# SBDS knockdown in human iPSC-derived embryoid bodies

SBDS is a ribosome maturation factor that, together with the GTPase EFL1, releases eIF6 from the 60S subunit so that mature 80S ribosomes can form; its mutation causes Shwachman-Diamond syndrome. Embryoid bodies made from the hi12 human iPSC line were plated on gelatin and transfected with siRNA against SBDS or with a non-targeting control siRNA.

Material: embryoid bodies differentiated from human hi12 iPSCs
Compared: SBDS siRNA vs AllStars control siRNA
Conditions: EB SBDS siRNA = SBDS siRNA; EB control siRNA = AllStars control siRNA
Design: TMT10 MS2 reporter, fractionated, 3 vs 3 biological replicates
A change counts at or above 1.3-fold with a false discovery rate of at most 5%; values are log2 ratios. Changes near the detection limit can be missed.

Of 5152 proteins tested, 5 were higher and 4 lower in “EB SBDS siRNA” than in “EB control siRNA”.

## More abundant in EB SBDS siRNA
MT1E (Metallothionein-1E) [P04732]: +1.8, 3/3 agree; WIPI2 (WD repeat domain phosphoinositide-interacting protein 2) [Q9Y4P8]: +0.7, 3/3 agree; RGN (Regucalcin) [Q15493]: +0.6, 3/3 agree; FTH1 (Ferritin heavy chain) [P02794]: +0.4, 3/3 agree; DPP4 (Dipeptidyl peptidase 4) [P27487]: +0.4, 3/3 agree.

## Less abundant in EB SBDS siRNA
CCN1 (CCN family member 1) [O00622]: -0.7, 3/3 agree; TNS3 (Tensin-3) [Q68CZ2]: -0.4, 3/3 agree; TAGLN (Transgelin) [Q01995]: -0.4, 3/3 agree; SLC38A10 (Solute carrier family 38 member 10) [Q9HBR0]: -0.4, 3/3 agree.

A handful of proteins pass the test for change. Metallothionein-1E shows the largest increase, and CCN1 and tensin-3 show small decreases. SBDS itself fell only modestly in these embryoid bodies, so the knockdown was weak and the changes should be read with that in mind.